# Sus scrofa NPNT – Nephronectin

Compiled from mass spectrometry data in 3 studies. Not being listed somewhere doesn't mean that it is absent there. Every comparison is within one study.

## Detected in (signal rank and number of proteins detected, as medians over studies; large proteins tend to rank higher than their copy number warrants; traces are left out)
• artery  rank 370 of 2100 (1 study)
• lung  rank 1300 of 4600 (1 study)
• pituitary gland  rank 3200 of 6400 (1 study)